Ribosome-releasing factor 2, mitochondrial (Gfm2), Mus musculus

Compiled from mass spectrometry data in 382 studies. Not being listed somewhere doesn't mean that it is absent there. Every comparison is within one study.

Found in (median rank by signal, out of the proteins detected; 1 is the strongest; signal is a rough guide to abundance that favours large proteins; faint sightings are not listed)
cancer-associated fibroblasts	no. 390 of 5500 (1 study)
rectus femoris muscle	no. 300 of 2700 (1 study)
Hepa 1-6 cells	no. 750 of 7800 (1 study)
heart left ventricle	no. 970 of 4600 (4 studies, 760 to 1300)
cardiomyocytes	no. 640 of 1800 (3 studies, 620 to 730)
left ventricle	no. 1100 of 4800 (5 studies, 420 to 1500)
colon epithelium (Mus musculus with Citrobacter rodentium)	no. 1300 of 6300 (1 study)
heart infarct border zone	no. 920 of 2900 (1 study)
right ventricle	no. 1200 of 4900 (3 studies, 1100 to 1600)
soleus muscle	no. 1300 of 4800 (5 studies, 230 to 1400)
kidney tubules	no. 1500 of 6100 (2 studies, 1100 to 1800)
gastric epithelial cells	no. 1300 of 4400 (1 study)
skeletal muscle fibers	no. 860 of 1800 (1 study)
colon epithelial cells	no. 1600 of 5800 (4 studies, 1200 to 1800)
pluripotent stem cells	no. 1800 of 7000 (1 study)
Y1 cells	no. 1300 of 3400 (1 study)
heart	no. 1300 of 3800 (30 studies, middle half 1100 to 1800)
hepatocytes	no. 1500 of 4900 (4 studies, 1100 to 2200)
brown adipose tissue	no. 1500 of 4500 (10 studies, middle half 1000 to 1700)
KP-1 cells	no. 1400 of 3600 (1 study)
left atrium	no. 1700 of 5300 (2 studies, 1600 to 1800)
diaphragm	no. 1800 of 6100 (1 study)
muscle-tendon junction	no. 1400 of 3400 (1 study)
right atrium	no. 1800 of 5500 (2 studies)
quadriceps muscle	no. 1600 of 4200 (2 studies)
distal colon	no. 1900 of 6000 (1 study)
C2C12 cells	no. 2100 of 7200 (1 study)
gastruloids	no. 1700 of 5000 (1 study)
proximal colon	no. 1900 of 5900 (1 study)
N9 microglia	no. 2000 of 6300 (1 study)
adipose tissue	no. 2100 of 6500 (1 study)
pancreatic islets	no. 2300 of 7200 (4 studies, 1700 to 3000)
Th17 cells	no. 2100 of 6000 (1 study)
ileum	no. 2100 of 6100 (1 study)
triceps brachii muscle	no. 1200 of 2000 (1 study)
KPK cells	no. 1600 of 3700 (1 study)
B cells	no. 2300 of 6800 (2 studies, 2000 to 2500)
NSC-34 cells	no. 2200 of 6300 (1 study)
kidney	no. 2000 of 5200 (23 studies, middle half 1600 to 2100)
Purkinje cells	no. 1400 of 2600 (1 study)
gastrocnemius muscle	no. 1700 of 3800 (4 studies, 1500 to 1900)
skeletal muscle	no. 1800 of 3700 (11 studies, middle half 1300 to 2200)
activated B cells	no. 2600 of 7800 (2 studies, 2400 to 2800)
immortalized bone marrow-derived macrophages	no. 2300 of 6300 (1 study)
muscle	no. 1700 of 3500 (2 studies, 1400 to 2100)
MIN6 cells	no. 2700 of 8300 (1 study)
MH22a cells	no. 2300 of 6300 (1 study)
intestinal epithelial cells	no. 2600 of 7300 (1 study)
Neuro-2a cells	no. 2500 of 6900 (3 studies, 1700 to 2500)
liver	no. 2200 of 5200 (68 studies, middle half 1800 to 2600)
CGR8 cells	no. 2300 of 6000 (1 study)
C2C12 myotubes	no. 1900 of 3800 (3 studies, 1800 to 2500)
activated CD4+ T cells	no. 2100 of 4600 (2 studies, 1800 to 2400)
oocytes	no. 2100 of 4700 (2 studies, 1900 to 2300)
embryonic stem cells	no. 2200 of 5000 (23 studies, middle half 1800 to 2900)
hepatoma cells	no. 2900 of 8600 (1 study)
intestinal crypts	no. 2000 of 4100 (1 study)
bone marrow	no. 2800 of 7600 (2 studies, 1600 to 3900)
paw skin	no. 2700 of 6900 (2 studies, 1200 to 4100)
retinal progenitor cells	no. 2200 of 4700 (1 study)
naive CD4+ T cells	no. 2100 of 4200 (2 studies, 1800 to 2400)
intestinal organoids	no. 2400 of 5300 (2 studies, 2000 to 2700)
IMG microglial cells	no. 2900 of 7700 (2 studies, 2500 to 3200)
Th2 cells	no. 2800 of 7200 (2 studies, 2400 to 3200)
small intestine epithelium	no. 2200 of 4200 (2 studies, 2000 to 2400)
colon	no. 2900 of 7500 (5 studies, 2100 to 4100)
ML-1 cells	no. 2900 of 7100 (1 study)
macrophages	no. 2500 of 5500 (2 studies, 1800 to 3200)
tibialis anterior muscle	no. 1900 of 3000 (1 study)
fetal liver HSPCs	no. 2100 of 3800 (1 study)
mIMCD-3 cells	no. 2500 of 5100 (2 studies, 2400 to 2500)
pancreas	no. 3000 of 7400 (2 studies)
lymph node T cells	no. 2900 of 7000 (1 study)
immortalized macrophages	no. 2500 of 4900 (1 study)
blood progenitor cells	no. 3200 of 8300 (1 study)
testis	no. 3300 of 8400 (3 studies, 1600 to 5300)
spleen B cells	no. 2700 of 5900 (2 studies, 2500 to 3000)
glomeruli	no. 3500 of 9700 (1 study)
embryo	no. 2700 of 5700 (1 study)
cardiac outflow tract	no. 2900 of 6200 (1 study)
BV-2 cells	no. 2900 of 6200 (3 studies, 2100 to 3600)
blastocyst	no. 2700 of 5200 (2 studies, 2400 to 2900)
AML12 cells	no. 2800 of 5800 (2 studies, 2600 to 3100)
full-grown oocytes	no. 2400 of 4200 (1 study)
primary hepatocytes	no. 2600 of 4900 (2 studies, 2400 to 2900)
spermatogonia	no. 3200 of 7300 (1 study)
hematopoietic progenitor cells	no. 3100 of 6600 (1 study)
dorsal root ganglion	no. 3300 of 7600 (2 studies, 3100 to 3400)
subcutaneous adipose tissue	no. 3600 of 8700 (1 study)
reprogrammed hepatocytes	no. 2400 of 3800 (1 study)
marginal zone B cells	no. 2700 of 4900 (1 study)
hippocampus	no. 3300 of 7300 (5 studies, 2500 to 4900)
splenic marginal zone B cells	no. 2700 of 4900 (1 study)
spleen	no. 3400 of 7500 (9 studies, middle half 2500 to 3900)
visceral adipose tissue	no. 3600 of 8700 (1 study)
pancreatic epithelial cells	no. 2800 of 5400 (1 study)
cecum	no. 2500 of 4200 (1 study)
CD4+ T cells	no. 3300 of 7200 (4 studies, 2100 to 4300)
CD8+ T cells	no. 3200 of 6800 (10 studies, middle half 3100 to 3700)
MutuDC cells	no. 3200 of 6400 (1 study)
late 2-cell embryo	no. 2900 of 5200 (2 studies, 2700 to 3100)
podocytes	no. 3400 of 7400 (1 study)
RAW264.7 cells	no. 2900 of 5300 (3 studies, 2900 to 3300)
Ba/F3 cells	no. 3000 of 5700 (1 study)
muscle stem cells	no. 3100 of 5900 (2 studies, 1600 to 4600)
late 1-cell embryo	no. 2900 of 5200 (2 studies, 2700 to 3100)
cortical astrocytes	no. 3300 of 6500 (1 study)
mini-oocytes	no. 3200 of 6000 (1 study)
fibroblasts	no. 3300 of 6400 (2 studies, 2700 to 3800)
MII oocytes	no. 3000 of 5200 (2 studies)
spermatocytes	no. 3400 of 7000 (1 study)
T cells	no. 3400 of 6800 (2 studies)
E0771 cells	no. 3200 of 6000 (1 study)
gonadal white adipocytes	no. 3600 of 7600 (1 study)
colon (Mus musculus with Citrobacter rodentium)	no. 2800 of 4700 (1 study)
astrocytes	no. 3400 of 6800 (2 studies, 3000 to 3900)
somites	no. 3600 of 7500 (1 study)
epididymal white adipose tissue	no. 2900 of 4800 (3 studies, 2200 to 3200)
B16-F10 cells	no. 3600 of 7400 (1 study)
head	no. 3200 of 5800 (1 study)
naive CD8+ T cells	no. 2800 of 4300 (1 study)
glomerulus	no. 3300 of 6100 (3 studies, 2800 to 4000)
hippocampal neurons	no. 3800 of 8000 (1 study)
Paneth cells	no. 2900 of 4600 (1 study)
tenocytes	no. 3400 of 6200 (1 study)
activated splenocytes	no. 3100 of 5000 (1 study)
submandibular gland	no. 2700 of 3900 (1 study)
iKras PDAC cells	no. 3100 of 5100 (1 study)
Paneth cells (Mus musculus with Salmonella enterica)	no. 2900 of 4600 (1 study)
cytotoxic T cells	no. 3500 of 6700 (4 studies, 3200 to 3800)
MEF cells	no. 3100 of 5100 (1 study)
small intestine	no. 3400 of 6000 (2 studies, 3300 to 3500)
LLC cells	no. 3200 of 5500 (1 study)
primary myoblasts	no. 3100 of 5000 (2 studies, 2200 to 4000)
LM3 cells	no. 3300 of 5800 (1 study)
gonadal adipose tissue	no. 3500 of 6400 (1 study)
liver-recruited macrophages	no. 3000 of 4600 (1 study)
midbrain	no. 3200 of 5100 (1 study)
embryonic fibroblasts	no. 3700 of 6900 (10 studies, middle half 3200 to 4600)
kidney medullary cells	no. 2900 of 4200 (1 study)
embryo head	no. 3900 of 7400 (1 study)
large intestine	no. 3900 of 7300 (1 study)
pancreatic cancer organoids	no. 3200 of 5100 (1 study)
anterior presomitic mesoderm	no. 3900 of 7500 (1 study)
posterior presomitic mesoderm	no. 3900 of 7400 (1 study)
thymus	no. 4100 of 8000 (1 study)
NIH-3T3 cells	no. 3800 of 6800 (2 studies, 3400 to 4100)
brain	no. 3900 of 7400 (9 studies, middle half 3200 to 4300)
thoracic aorta	no. 4100 of 7900 (1 study)
subcutaneous white adipose tissue	no. 3600 of 6100 (3 studies)
BMA3.1A7 cells	no. 3400 of 5500 (1 study)
preosteoclasts	no. 3500 of 5600 (1 study)
retina	no. 4100 of 7500 (2 studies, 3700 to 4400)
natural killer cells	no. 3200 of 4600 (1 study)
striatum	no. 4100 of 7800 (3 studies, 3200 to 5100)
round spermatids	no. 4000 of 7000 (1 study)
J774A.1 cells	no. 3700 of 5900 (1 study)
intestine	no. 4100 of 7600 (3 studies, 3000 to 4400)
bone marrow inflammatory monocytes	no. 3900 of 6700 (1 study)
stomach	no. 4200 of 7700 (3 studies, 3400 to 4300)
hypothalamus	no. 4200 of 7100 (3 studies, 4200 to 4800)
nucleus accumbens	no. 3700 of 5400 (1 study)
thalamus	no. 4700 of 8800 (1 study)
cerebral cortex	no. 4300 of 7200 (3 studies, 3400 to 4900)
lung tumor	no. 3800 of 5500 (1 study)
bone marrow-derived macrophages	no. 4100 of 6400 (4 studies, 3300 to 4300)
cerebellum	no. 4000 of 6000 (1 study)
spinal cord macrophages	no. 4800 of 8400 (1 study)
primary neurons	no. 5100 of 9200 (1 study)
splenic red pulp macrophages	no. 4400 of 6400 (1 study)
lung	no. 5300 of 8800 (4 studies, 3000 to 5800)
peritoneal macrophages	no. 4700 of 6800 (1 study)
ovary	no. 5100 of 7900 (1 study)
brain endothelial cells	no. 5000 of 7200 (1 study)
kidney glomerulus	no. 5700 of 8800 (1 study)
mammary xenograft tumor (Homo sapiens with Mus musculus)	no. 5700 of 8300 (1 study)

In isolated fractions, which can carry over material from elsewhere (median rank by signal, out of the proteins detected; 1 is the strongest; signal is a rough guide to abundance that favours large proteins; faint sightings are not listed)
brown adipose tissue, mitochondria	no. 440 of 4300 (1 study)
skeletal muscle, mitochondria	no. 260 of 1000 (1 study)
heart, mitochondria	no. 320 of 1300 (3 studies, 220 to 330)
kidney, mitochondria	no. 390 of 1600 (1 study)
heart, decellularized extracellular matrix	no. 650 of 2600 (1 study)
heart, membranes	no. 780 of 3800 (2 studies, 600 to 960)
gastrocnemius muscle, soluble fraction	no. 850 of 4300 (1 study)
hippocampus, synaptosomes	no. 810 of 3100 (1 study)
heart left ventricle, soluble fraction	no. 960 of 3800 (1 study)
retina, membranes	no. 1100 of 4200 (1 study)
small intestinal epithelial cells, membranes	no. 1400 of 6400 (1 study)
bone marrow, membranes	no. 1800 of 8500 (1 study)
liver, cytoplasm	no. 1800 of 6600 (1 study)

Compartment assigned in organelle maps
mitochondrion	cortical neurons, liver, E14TG2a cells, RAW264.7 cells

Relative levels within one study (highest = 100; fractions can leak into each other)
right ventricle 100, left ventricle 97, left atrium 42, right atrium 41
kidney 100, liver 68, brain 35
kidney 100, spleen 6, lung 5, thymus 1
BV-2 cells 100, cultured microglia 3, microglia 1
kidney 100, liver 84, brain 40
heart 100, kidney 99, skeletal muscle 85, liver 83, down to lung 29
paw skin 100, dorsal root ganglion 10, dorsal spinal cord 8, sciatic nerve 5
fractions of 4T1 cells: blebbisomes 100, small extracellular vesicles 40, motile vesicles 23, 2800 g pellet 14, down to large extracellular vesicles 11

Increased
mouse E14Tg2a embryonic stem cells | serum/LIF steady state vs 2iL ground state | 1.8x (n=3)
mouse E14Tg2a embryonic stem cells | epiblast-like stem cells (72 h) vs 2iL ground state | 1.9x (n=3)
mouse E14Tg2a embryonic stem cells | 2iL to serum/LIF for 3 days vs 2iL | 1.9x (n=3)
mouse E14Tg2a embryonic stem cells | 2iL to serum/LIF for 7 days vs 2iL | 1.9x (n=3)
mouse E14Tg2a embryonic stem cells | CHIR99021 only (PD0325901 withdrawn) for 3 days vs 2iL | 1.7x (n=3)
gastrocnemius muscle of adult male mice | COX10 knockout vs wild type | 2.2x (n=3)
ultrapure mitochondria isolated from hearts of 17-week-old mice | Ssbp1 knockout vs control | 1.5x (n=5)
heart of young mice | cardiac-specific Cox10 knockout vs wild type | 1.5x (n=5)
Percoll-purified mitochondria from hearts of mice | Polrmt knockout vs control | 1.6x (n=9)
Percoll-purified mitochondria from hearts of mice | Tfam knockout vs control | 1.7x (n=2)
kidney of C57BL/6J mice | 4 weeks vs 1 week of age | 1.9x (n=10)
liver of mice | liver-specific Lonp1 knockout vs wild type | 1.9x (n=3)
liver of mice | long-acting glucagon analogue vs vehicle, chow diet | 1.6x (n=4)
allograft tumors of mouse melanoma cells grown in C57BL/6 mice | Ndufs4 knockout vs non-targeting control | 1.5x (n=4)
primary hepatocytes isolated from liver of adult male C57BL/6NTac mice and 2D-cultured vs liver of adult male C57BL/6NTac mice | 24 h 2D culture of primary hepatocytes vs whole liver | 2.5x (n=8)
YFP-high sorted Purkinje neurons of mice | Mfn2 knockout vs control, at 8 weeks | 2.2x (n=3)
subcutaneous white adipose tissue of male C57BL/6J mice | cold (5 °C) vs thermoneutral (30 °C), 3 weeks | 3.6x (n=5)
white adipose tissue of mice | 5% protein vs 20% protein diet, both high-carbohydrate, wild type | 2.5x (n=4)

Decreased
primary B cells from mouse lymph nodes | activated vs naive | 1.9x (n=3)
C2C12 mouse myotubes | sorafenib vs DMSO | 12x (n=3)
in vitro activated cytotoxic T lymphocytes from mouse, maintained in IL-2 | Usp30 knockout vs wild type, IL-2 maintained | 4x (n=4)
in vitro activated cytotoxic T lymphocytes from mouse, maintained in IL-2 | Usp30 knockout vs wild type, both restimulated with anti-CD3 for 4.5 h | 3.4x (n=4)
in vitro activated cytotoxic T lymphocytes from mouse, maintained in IL-2 | Usp30 knockout vs wild type, both restimulated with anti-CD3 for 4.5 h plus cycloheximide | 4.7x (n=4)
epiblast-like cells differentiated for 48 h from mouse J1 embryonic stem cells vs naive mouse J1 embryonic stem cells cultured in 2i/LIF | epiblast-like cells (48 h differentiation) vs naive embryonic stem cells, both wild type | 3x (n=3)
mouse embryonic stem cell-derived gastruloids | 96 h vs 0 h | 1.5x (n=3)
hearts of mice | AAV wild-type Rbm20 vs PBS, in wild-type mice | 1.4x (n=4)
NP-40 soluble fraction of left ventricles of 14-17 week old mice | Rbm20 P635L knock-in vs wild type | 1.7x (n=6)
NP-40 soluble fraction of left ventricles of 14-17 week old mice | Rbm20 R636Q knock-in vs wild type | 1.5x (n=6)
immortalized bone-marrow-derived macrophages from mice | Pam3CSK4 (100 ng/mL, 6 h) vs untreated | quantified only in Untreated (n=3)
kidney of adult male C57BL/6 mice | sepsis-associated acute kidney injury vs sepsis without kidney injury, both 24 h after LPS | 1.6x (n=6)
cultured primary mouse mast cells | IgE and IL-4 vs untreated | 2.2x (n=4)
pancreas of mice | cerulein-induced acute pancreatitis vs sham | 1.5x (n=6)
right ventricle of mice | Pkp2 conditional knockout vs control | 1.6x (n=5)
sorted male germ cells from mouse testis | round spermatids vs late diplotene spermatocytes | 1.8x (n=3)

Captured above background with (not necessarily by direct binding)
streptavidin pull-downs of biotin-tetrazine clicked proteins from mouse DC2.4 dendritic cells | 10 µM sterculic acid vs vehicle, both after 100 ng/mL LPS for 24 h | 2.2x (n=3)

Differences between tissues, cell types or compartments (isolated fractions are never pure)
Mus musculus mitochondria | heart vs skeletal muscle mitochondria, fed | 2.8x lower (n=5)
Mus musculus | kidney vs brain | 2.8x higher (n=2)
Mus musculus | kidney vs brain | 2.4x higher (n=2)
heart tissue of mice | left atrium vs left ventricle | 2.3x lower (n=3)
Mus musculus | liver vs brain | 1.9x higher (n=2)
Mus musculus | liver vs brain | 2.1x higher (n=2)
Mus musculus | lung vs kidney | 21x lower (n=3)
Mus musculus nuclear extract | lung vs liver, ZT7 | 3.5x lower (n=3)
Mus musculus nuclear extract | lung vs liver, ZT10 | 5.4x lower (n=3)
mouse neural stem cells | nucleus vs whole cell input | 1.5x lower (n=4)
heart tissue of mice | right atrium vs right ventricle | 2.4x lower (n=3)
soleus muscle of mice, dissected into parts | tendon vs central muscle | 4x lower (n=4)
soleus muscle of mice, dissected into parts | tendon vs muscle-tendon junction | 2.8x lower (n=4)
Mus musculus | thymus vs spleen | 5.4x lower (n=3)